Title: Drosophila melanogaster Ecdysone-induced protein 63E, isoform N (Eip63E)

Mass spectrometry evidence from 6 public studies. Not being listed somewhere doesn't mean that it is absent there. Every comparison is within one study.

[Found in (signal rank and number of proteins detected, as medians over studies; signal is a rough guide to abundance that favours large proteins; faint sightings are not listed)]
- S2R+ cells; #2000 of 4200 (1 study)
- head; #2700 of 5300 (3 studies, 2000 to 2900)
- prepupa; #3600 of 6900 (1 study)

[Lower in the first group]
- heterozygous dilp1 mutation vs mtDNA mutator alone — whole third instar Drosophila melanogaster larvae — 1.5× (n=4)